## Putative RNA-binding protein Luc7-like 1 (Luc7l), Mus musculus [Q9CYI4]

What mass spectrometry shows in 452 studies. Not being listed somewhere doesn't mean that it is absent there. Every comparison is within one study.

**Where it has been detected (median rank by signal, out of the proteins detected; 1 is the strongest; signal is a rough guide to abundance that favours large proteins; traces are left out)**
- immortalized macrophages; #270 of 4900 (1 study)
- hematopoietic progenitor cells; #730 of 6600 (1 study)
- kidney medullary cells; #620 of 4200 (1 study)
- pluripotent stem cells; #940 of 7000 (1 study)
- bone marrow inflammatory monocytes; #970 of 6700 (1 study)
- Th2 cells; #1000 of 7200 (2 studies, 560 to 1500)
- hematopoietic stem cells; #860 of 5100 (2 studies, 750 to 960)
- J774A.1 cells; #960 of 5900 (1 study)
- immortalized bone marrow-derived macrophages; #900 of 4400 (5 studies, 880 to 1800)
- activated B cells; #1200 of 7800 (2 studies)
- mammary xenograft tumor (Homo sapiens with Mus musculus); #1300 of 8100 (1 study)
- BMA3.1A7 cells; #1100 of 5500 (1 study)
- lung adenocarcinoma cells; #1100 of 5500 (1 study)
- pancreatic cancer organoids; #1100 of 5100 (1 study)
- head; #1200 of 5800 (1 study)
- gastruloids; #1100 of 5000 (1 study)
- posterior presomitic mesoderm; #1400 of 7400 (1 study)
- CLU177 cells; #1100 of 4100 (1 study)
- blastocyst; #1100 of 4400 (3 studies, 1100 to 1600)
- Pfa1 cells; #1100 of 4100 (1 study)
- somites; #1500 of 7500 (1 study)
- Hoxb8 progenitor cells; #1200 of 4800 (1 study)
- embryonic stem cells; #1300 of 4900 (26 studies, middle half 960 to 1600)
- anterior presomitic mesoderm; #1600 of 7500 (1 study)
- CGR8 cells; #1400 of 6000 (1 study)
- embryonic cerebral cortex; #1500 of 6200 (2 studies, 1300 to 1600)
- neural stem cells; #1200 of 4000 (3 studies, 620 to 1600)
- leukemia stem cells; #1500 of 6100 (2 studies, 850 to 2100)
- MEF cells; #1400 of 5100 (1 study)
- Hepa 1-6 cells; #1500 of 6100 (2 studies, 1300 to 1700)
- thymus; #1700 of 7800 (3 studies, 1600 to 2300)
- naive CD8+ T cells; #1300 of 4700 (2 studies, 520 to 2100)
- CD8+ T cells; #1600 of 6600 (13 studies, middle half 1400 to 2200)
- embryo; #1500 of 5700 (1 study)
- cortical cultures (Mus musculus with Human alphaherpesvirus 1); #1300 of 4100 (1 study)
- CD4+ T cells; #1600 of 6600 (8 studies, middle half 1400 to 2200)
- AML12 cells; #1300 of 4100 (3 studies, 1200 to 1700)
- ML-1 cells; #1700 of 7000 (1 study)
- KPK cells; #1200 of 3700 (1 study)
- hepatoma cells; #1900 of 8600 (1 study)
- cortical neurons (Mus musculus with West Nile virus); #1400 of 4800 (1 study)
- neural progenitor cells; #1400 of 4600 (2 studies, 1100 to 1600)
- blood progenitor cells; #1900 of 8300 (1 study)
- MPC3 cells; #1000 of 2500 (1 study)
- induced regulatory T cells; #1300 of 3800 (1 study)
- cortical neurons; #1600 of 5800 (6 studies, 1100 to 2900)
- Hoxb8-FL cells; #1100 of 2600 (1 study)
- pancreatic cancer cells; #1800 of 7100 (1 study)
- KP-1 cells; #1300 of 3600 (1 study)
- C2C12 cells; #1700 of 6100 (2 studies, 1400 to 1900)
- neural retina; #1700 of 6200 (2 studies, 1100 to 2300)
- spleen B cells; #1700 of 5900 (2 studies, 810 to 2500)
- blood myeloid cells; #1700 of 6000 (1 study)
- embryo head; #1900 of 7400 (1 study)
- GT1-7 cells; #1400 of 4200 (1 study)
- mammary tumor cells; #1100 of 2700 (1 study)
- activated splenocytes; #1600 of 5000 (1 study)
- lymph node T cells; #1900 of 7000 (1 study)
- pancreatic epithelial cells; #1600 of 5400 (1 study)
- IMG microglial cells; #2000 of 7700 (2 studies, 1900 to 2000)
- cortical cultures; #1500 of 4200 (1 study)
- E0771 cells; #1700 of 6000 (1 study)
- muscle stem cells; #1700 of 5900 (2 studies, 1700 to 1800)
- olfactory bulb; #1600 of 4800 (2 studies, 1400 to 1800)
- tail tendon; #1100 of 2300 (1 study)
- bone marrow-derived dendritic cells (Mus musculus with Murine coronavirus); #1200 of 2600 (1 study)
- mIMCD-3 cells; #1600 of 5100 (2 studies, 1600 to 1700)
- T cells; #1800 of 6100 (3 studies, 1300 to 2100)
- RAW264.7 cells; #1700 of 5100 (4 studies, 920 to 2000)
- small cell lung cancer cells; #1800 of 5700 (1 study)
- testis; #2000 of 7200 (5 studies, 1500 to 3800)
- abscess interface (Mus musculus with Staphylococcus aureus); #1100 of 2200 (1 study)
- glomerulus; #2100 of 7400 (2 studies, 1400 to 2800)
- forebrain excitatory neurons; #1700 of 4700 (1 study)
- bone marrow pro/pre-B cells; #1600 of 4200 (1 study)
- Neuro-2a cells; #2000 of 6900 (3 studies, 650 to 3400)
- fibroblasts; #2000 of 6400 (2 studies, 1600 to 2400)
- neocortex; #1800 of 5100 (1 study)
- liver-recruited macrophages; #1700 of 4600 (1 study)
- intestinal organoids; #1700 of 4600 (3 studies, 1700 to 2600)
- pre-B cells; #1400 of 3000 (2 studies, 1300 to 1600)
- lung tumor-derived cells; #1100 of 1800 (1 study)
- neuroblastoma tumor; #2400 of 8200 (2 studies, 1300 to 3500)
- preCFU-E bone marrow progenitors; #1800 of 4400 (1 study)
- embryonic fibroblasts; #2000 of 5500 (21 studies, middle half 1400 to 2600)
- spinal cord macrophages; #2400 of 8400 (1 study)
- BV-2 cells; #2100 of 6200 (3 studies, 1100 to 2900)
- intestine; #2400 of 7800 (2 studies, 1800 to 3000)
- kidney tubules; #2200 of 6600 (1 study)
- spermatogonia; #2100 of 5900 (2 studies, 1600 to 2600)
- retina; #1800 of 4600 (8 studies, middle half 1800 to 1900)
- cytotoxic T cells; #2200 of 6600 (5 studies, 1200 to 2600)
- bone marrow-derived macrophages; #2200 of 6300 (6 studies, 1800 to 3300)
- Pfa1 embryonic fibroblasts; #1200 of 1900 (1 study)
- inhibitory forebrain neurons; #1700 of 3800 (1 study)
- cerebellum; #2200 of 6000 (7 studies, 1100 to 3400)
- granulosa cells; #1600 of 3200 (1 study)
- kidney abscess (Mus musculus with Staphylococcus aureus); #1300 of 2100 (1 study)
- spleen; #2500 of 7500 (9 studies, middle half 1600 to 2900)
- preMegE bone marrow progenitors; #1900 of 4200 (1 study)
- natural killer cells; #2000 of 4600 (1 study)
- bone marrow neutrophils; #1800 of 4000 (3 studies, 540 to 2100)
- Ba/F3 cells; #2100 of 5300 (2 studies, 1800 to 2400)
- MutuDC cells; #2300 of 6400 (1 study)
- NIH-3T3 cells; #2000 of 4900 (7 studies, 1200 to 3000)
- Th17 cells; #2300 of 6000 (1 study)
- oocytes; #1800 of 3900 (3 studies, 1400 to 2100)
- bEnd.3 cells; #2100 of 5300 (2 studies, 1700 to 2600)
- cecal submucosal edema; #1300 of 2100 (1 study)
- primary hepatocytes; #2100 of 4900 (2 studies, 1600 to 2500)
- lung tumor; #2100 of 5000 (2 studies, 1100 to 3000)
- primary myoblasts; #2100 of 5000 (2 studies, 1300 to 2900)
- cardiac outflow tract; #2400 of 6200 (1 study)
- spleen T cells; #1700 of 3300 (1 study)
- fetal liver HSPCs; #1800 of 3800 (1 study)
- MIN6 cells; #2300 of 5600 (2 studies, 1800 to 2700)
- prefrontal cortex; #2200 of 5100 (3 studies, 2100 to 3100)
- thalamus; #2900 of 8800 (1 study)
- dentate gyrus granule cell layer; #1900 of 3700 (1 study)
- thoracic aorta; #2800 of 7900 (1 study)
- small intestine epithelium; #2200 of 4900 (1 study)
- LLC cells; #2300 of 5500 (1 study)
- colon epithelium (Mus musculus with Citrobacter rodentium); #2500 of 6300 (1 study)
- B16-F10 cells; #2700 of 7400 (1 study)
- ovary; #2700 of 6900 (2 studies, 2200 to 3100)
- primary neurons; #3100 of 9200 (1 study)
- spermatocytes; #2700 of 7000 (1 study)
- muscle satellite cells; #1700 of 2700 (1 study)
- bone marrow monocytes; #2100 of 4100 (1 study)
- AML cells; #2500 of 5600 (1 study)
- intestinal crypts; #2100 of 4100 (1 study)
- iKras PDAC cells; #2400 of 5100 (1 study)
- femur; #2700 of 6200 (1 study)
- naive CD4+ T cells; #2100 of 3800 (3 studies, 1700 to 2800)
- bone marrow; #3000 of 7600 (2 studies, 2800 to 3100)
- activated CD4+ T cells; #2400 of 4600 (2 studies, 2200 to 2500)
- B16 cells; #2600 of 5600 (1 study)
- 3T3-L1 adipocytes; #2000 of 3000 (1 study)
- lung fibroblasts; #3000 of 7100 (1 study)
- morula; #2400 of 4300 (2 studies, 2300 to 2500)
- peritoneal macrophages; #3000 of 6800 (1 study)
- pancreatic islets; #3100 of 7200 (4 studies, 2200 to 3600)
- hippocampal CA pyramidal cell layer; #2200 of 3800 (1 study)
- cultured hippocampal neurons; #2400 of 4400 (1 study)
- T-cell blasts; #2400 of 4100 (1 study)
- spinal cord stem cell cultures; #2600 of 4900 (1 study)
- cortical GFP-negative cells; #2300 of 3900 (2 studies, 2100 to 2600)
- B cells; #3100 of 6800 (2 studies, 2300 to 3800)
- kidney glomerulus; #3500 of 8800 (1 study)
- skin fibroblasts; #2700 of 5400 (1 study)
- cerebral cortex; #3100 of 6700 (8 studies, middle half 1800 to 3300)
- brain; #3000 of 6100 (21 studies, middle half 2600 to 3600)
- microglia; #3000 of 6100 (8 studies, middle half 2500 to 3400)
- round spermatids; #3000 of 6100 (2 studies, 2700 to 3400)
- LM3 cells; #3000 of 5800 (1 study)
- pelvis; #3100 of 6100 (1 study)
- Paneth cells (Mus musculus with Salmonella enterica); #2700 of 4600 (1 study)
- Paneth cells; #2700 of 4600 (1 study)
- NCU10K cells; #2400 of 3600 (1 study)
- hippocampal neurons; #3400 of 7300 (2 studies, 2700 to 4100)
- tenocytes; #3200 of 6200 (1 study)
- marginal zone B cells; #2800 of 4900 (1 study)
- astrocytes; #3300 of 6800 (2 studies, 2900 to 3700)
- hippocampus; #3100 of 5800 (14 studies, middle half 2000 to 3500)
- splenic marginal zone B cells; #2800 of 4900 (1 study)
- liver; #3100 of 5700 (49 studies, middle half 2400 to 3500)
- liver sinusoidal endothelial cells; #3300 of 6500 (1 study)
- cortex; #2700 of 4200 (1 study)
- macrophages; #3100 of 5500 (2 studies, 2700 to 3400)
- forearm bone; #3300 of 6400 (1 study)
- lineage-negative bone marrow cells; #2600 of 4000 (1 study)
- midbrain; #3000 of 5100 (1 study)
- hypothalamus; #3300 of 6300 (5 studies, 2500 to 4200)
- striatum; #3400 of 6500 (5 studies, 1400 to 4200)
- colon epithelial cells; #3500 of 6800 (3 studies, 2400 to 4300)
- stomach; #3800 of 7700 (3 studies, 3600 to 3900)
- Hoxb8-derived neutrophils; #2700 of 3900 (1 study)
- colon; #4100 of 8800 (3 studies, 2200 to 4100)
- calvarial osteoblasts; #3100 of 4800 (1 study)
- glomerular endothelial cells; #2800 of 4000 (1 study)
- hepatocytes; #3600 of 6600 (3 studies, 900 to 4200)
- splenic red pulp macrophages; #3600 of 6400 (1 study)
- brown adipose tissue; #3700 of 7000 (2 studies, 3200 to 4200)
- visceral adipose tissue; #4200 of 8700 (1 study)
- γδT17 cells; #3500 of 6100 (1 study)
- retinal progenitor cells; #3200 of 4700 (1 study)
- MH22a cells; #3700 of 6300 (1 study)
- small intestine; #3900 of 6900 (1 study)
- colon (Mus musculus with Citrobacter rodentium); #3200 of 4700 (1 study)
- mast cells; #3800 of 6600 (1 study)
- N9 microglia; #3800 of 6300 (1 study)
- lung; #4200 of 7900 (7 studies, 3500 to 5100)
- heart; #3300 of 4900 (1 study)
- kidney; #3900 of 6800 (9 studies, middle half 3300 to 4800)
- NSC-34 cells; #3800 of 6300 (1 study)
- dentate gyrus; #3300 of 4700 (1 study)
- brain endothelial cells; #3900 of 6400 (2 studies, 3100 to 4800)
- pancreas; #4300 of 7400 (2 studies, 4200 to 4300)
- intestinal epithelial cells; #4200 of 7300 (1 study)
- cultured microglia; #4200 of 7000 (1 study)
- hippocampal graft (Homo sapiens with Mus musculus); #4400 of 7600 (1 study)
- gonadal adipose tissue; #4100 of 6400 (1 study)
- large intestine; #4400 of 7300 (1 study)
- gonadal white adipocytes; #4500 of 7600 (1 study)
- ileum; #4100 of 6100 (1 study)
- subcutaneous adipose tissue; #5000 of 8700 (1 study)
- adipose tissue; #4300 of 6500 (1 study)
- cortical astrocytes; #4400 of 6500 (1 study)
- forebrain; #4900 of 7600 (1 study)
- glomeruli; #5700 of 9700 (1 study)

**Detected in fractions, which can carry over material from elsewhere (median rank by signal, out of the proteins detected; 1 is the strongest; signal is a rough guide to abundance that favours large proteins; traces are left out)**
- embryonic stem cells, chromatin; #200 of 3400 (6 studies, 66 to 930)
- early differentiated embryonic stem cells, chromatin; #340 of 4200 (1 study)
- epiblast stem cells, chromatin; #350 of 4000 (1 study)
- liver, pericentric heterochromatin; #440 of 2100 (1 study)
- iKras PDAC cells, RNA-bound proteins (OOPS interface); #460 of 2200 (1 study)
- embryonic stem cells, nuclear extract; #590 of 3200 (2 studies, 480 to 700)
- pluripotent stem cells, chromatin; #780 of 5600 (1 study)
- macrophages, ribosomes; #410 of 1400 (1 study)
- liver, nucleus; #590 of 2800 (1 study)
- brain endothelial cells, culture medium; #530 of 2000 (1 study)
- brain, pericentric heterochromatin; #670 of 2800 (1 study)
- forebrain excitatory neurons, nucleus; #590 of 2100 (1 study)
- embryonic stem cells, nucleus; #980 of 5400 (2 studies, 860 to 1100)
- bone marrow, membranes; #1200 of 8500 (1 study)
- embryonic stem cells, cytosol; #920 of 3300 (1 study)
- liver, nuclear extract; #1300 of 6500 (1 study)
- C2C12 cells, cytoplasm; #1400 of 6900 (1 study)
- bone marrow, cytoplasm; #1500 of 7300 (1 study)
- C2C12 cells, nucleus; #1700 of 5800 (1 study)
- kidney, nuclear extract; #2000 of 7200 (1 study)

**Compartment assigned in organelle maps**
- nucleus; liver, RAW264.7 cells

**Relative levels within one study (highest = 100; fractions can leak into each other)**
- thymus 100, spleen 35, lung 20
- blastocyst 100, morula 49, 8-cell embryo 34, 4-cell embryo 26, down to late 1-cell embryo 19
- BV-2 cells 100, microglia 85, cultured microglia 35
- liver 100, brain 99, spleen 85, bone marrow 82, down to lung 34
- fractions of 4T1 cells: small extracellular vesicles 100, 2800 g pellet 52, large extracellular vesicles 40, motile vesicles 16, down to blebbisomes 10

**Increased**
- trametinib plus nintedanib (7 days) vs untreated — secreted proteins in concentrated culture supernatant of mouse 9091 pancreatic cancer cells — quantified only in 9091 day 7 (n=3)
- CRM12 C. rodentium-attached cells (6 dpi) vs uninfected — EpCAM+ colonic epithelial cells sorted from distal colon of C57BL/6 mice — 1.3× (n=3)
- Beng50 vs untreated, wild-type cells — cultured mouse cells with wild-type ZNG1 — 1.8× (n=4)
- oxaliplatin (50 uM, 48 h) vs vehicle — cultured dorsal root ganglion explants of adult wild-type mice — 1.6× (n=4)
- day 3 vs day 0 of reprogramming, wild-type — mouse embryonic fibroblasts and early iPSC colonies during reprogramming with Yamanaka factors — 1.7× (n=3)
- 2iL to serum/LIF for 3 days vs 2iL — mouse E14Tg2a embryonic stem cells — 1.7× (n=3)
- epiblast-like cells (48 h differentiation) vs naive embryonic stem cells, both wild type — epiblast-like cells differentiated for 48 h from mouse J1 embryonic stem cells vs naive mouse J1 embryonic stem cells cultured in 2i/LIF — 1.5× (n=3)
- wild-type Citrobacter rodentium infection vs uninfected — intestinal epithelial cells isolated from the colon of mice — 1.4× (n=2)
- Pkp2 conditional knockout vs control — right ventricle of mice — 1.3× (n=5)

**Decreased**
- 4 weeks vs 1 week of age — brain of C57BL/6J mice — 1.6× (n=9)
- 2i + LIF medium vs serum + LIF medium — chromatin purified by SPACE from 46C mouse embryonic stem cells — 1.6× (n=2)
- day 4 neutrophils vs day 0 progenitors, control cells — neutrophils differentiated from mouse Hoxb8 cells for 4 days vs mouse Hoxb8 cell-derived progenitors, before differentiation — 3.8× (n=3)
- LPS (6 h) vs untreated — immortalized mouse macrophages (wild type) — 3× (n=3)
- LPS (24 h) vs untreated — immortalized mouse macrophages (wild type) — 2.8× (n=3)
- LPS (6 h) vs untreated, in MARCKS knockout cells — immortalized mouse macrophages with CRISPR MARCKS knockout — 4× (n=3)
- LPS (24 h) vs untreated, in MARCKS knockout cells — immortalized mouse macrophages with CRISPR MARCKS knockout — 3.6× (n=3)
- high-fat diet-induced obesity vs chow-fed control — inguinal white adipose tissue of adult male C57BL/6J mice — 2.9× (n=5)
- differentiated enterocyte-like state (Wnt inhibition with IWP-2) vs crypt-like state (Wnt stimulation with CHIR99021) — mini-gut organoids grown from mouse Lgr5+ intestinal stem cells in Matrigel — 1.6× (n=3)
- differentiated (Wnt inhibition, IWP-2) vs crypt-like (Wnt stimulation, CHIR99021) — mini-gut organoids grown in Matrigel from mouse Lgr5+ intestinal stem cells — 1.6× (n=3)
- hepatocyte Tsc1 knockout with RagA GTP vs wild type — livers of adult female mice after 24 h fasting — 1.4× (n=4)
- advanced NASH (fibrotic) vs normal — liver of mice — 1.9× (n=8)
- high-fat diet vs normal chow diet — liver of mice — 1.8× (n=8)
- 32 °C vs 37 °C, both in 350 mOsm/l medium — quiescent primary lung fibroblasts from mice, grown to confluence in culture — 1.3× (n=2)
- valinomycin with oleic acid vs valinomycin alone — mouse NIH-3T3 fibroblasts — quantified only in Valinomycin (n=3)
- postnatal day 5 vs day 2 — oocytes isolated from mouse ovaries — 1.8× (n=6)
- postnatal day 10 vs day 5 — oocytes isolated from mouse ovaries — 1.6× (n=6)
- postnatal day 15 vs day 10 — oocytes isolated from mouse ovaries — 2× (n=6)
- beta-cell Vps41 knockout vs floxed control — pancreatic islets of female mice — 1.8× (n=3)
- 24 h 2D culture of primary hepatocytes vs whole liver — primary hepatocytes isolated from liver of adult male C57BL/6NTac mice and 2D-cultured vs liver of adult male C57BL/6NTac mice — 3.2× (n=8)
- ERK inhibitor (24 h) vs DMSO — primary myoblasts isolated from mouse gastrocnemius muscle and expanded in culture — 1.9× (n=3)
- rod-specific Vhl knockout vs control — outer nuclear layer of retinas from 2.5-month-old mice — 1.7× (n=6)

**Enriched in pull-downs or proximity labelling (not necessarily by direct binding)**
- anti-RBM5 rabbit antibody pull-down vs no-antibody control, wild type — brain tissue of wild-type and R6/2 Huntington's disease model mice, co-immunoprecipitation — quantified only in WT RBM5 rabbit Ab (n=4)
- ID4 pull-down vs IgG control — anti-ID4 pull-downs from mouse Comma-Dβ mammary epithelial cells vs anti-IgG pull-downs from mouse Comma-Dβ mammary epithelial cells — 2.1× (n=6)
- MECP2 BioID pull-down vs luciferase BioID control — BioID streptavidin pull-downs from cultured mouse cortical neurons — 2.5× (n=3)
- FUS pull-down vs control pull-down — affinity pull-downs from cultured mouse cells — 3.5× (n=4)
- anti-GR pull-down vs IgG pull-down, in wild-type cells — anti-GR ChIP pull-downs from mouse embryonic fibroblasts — quantified only in wild-type GR (n=3)
- Klf2 pull-down vs control pull-down — nuclear extracts of mouse embryonic stem cells incubated with beads — 2.2× (n=2, technical repeats)
- wild-type Morc3-3xFLAG rescue pull-down vs untagged control pull-down — anti-FLAG pull-downs from crosslinked chromatin of mouse embryonic stem cells — quantified only in Morc3 wt rescue (n=3)
- full-length ZFP57-TurboID pull-down vs TurboID alone — streptavidin pull-downs of biotinylated proteins from nuclei of mouse embryonic stem cells — 2× (n=4)
- TRF2 ChIP vs IgG ChIP — ChIP pull-downs of crosslinked chromatin from mouse R1E embryonic stem cells — 3.5× (n=4)
- KLF5 antibody pull-down vs IgG control — anti-KLF5 and control IgG immunoprecipitations from mouse E14 embryonic stem cells — 3.1× (n=3)
- TRF2 ChIP vs IgG ChIP — ChIP pull-downs of crosslinked chromatin from mouse liver — quantified only in TRF2 ChIP (n=4)
- GST-Zfp697 pull-down vs GST alone — GST pull-downs from nuclear extracts of livers of adult male C57BL/6N mice — quantified only in GST-Zfp697 (n=3)
- anti-ARGLU1 pull-down vs IgG, both vehicle-treated — RIME antibody pull-downs from mouse Neuro-2a cells — 15× (n=2)
- anti-ARGLU1 pull-down vs IgG, both dexamethasone-treated — RIME antibody pull-downs from mouse Neuro-2a cells — 40× (n=2)

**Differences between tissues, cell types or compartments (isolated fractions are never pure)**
- MoVes vs small EVs — extracellular vesicles from mouse 4T1 breast cancer cells — 5.7× lower (n=3)
- GFP-positive interneurons vs GFP-negative cells, both from sham mice — Mus musculus — 1.6× higher (n=6)
- GFP-positive interneurons vs GFP-negative cells, both sham — Mus musculus — 2× higher (n=6)
- kidney vs brain — Mus musculus — 1.4× lower (n=2)
- kidney vs liver, ZT4 — Mus musculus nuclear extract — 1.8× lower (n=3)
- kidney vs liver, ZT7 — Mus musculus nuclear extract — 2.1× lower (n=3)
- lung vs liver, ZT7 — Mus musculus nuclear extract — 5.6× lower (n=3)
- nucleus vs cytosol — mouse neural stem cells — 1.5× lower (n=4)
- outer nuclear layer vs photoreceptor segments, in control mice — Mus musculus — 2.1× higher (n=6)
- TIS vs parental cell lysate — Mus musculus T-cell blasts — quantified only in CD8 T cells (n=3)
- exosomes vs parental cell lysate — Mus musculus T-cell blasts — quantified only in CD8 T cells (n=3)
- thymus vs spleen — Mus musculus — 2.5× higher (n=3)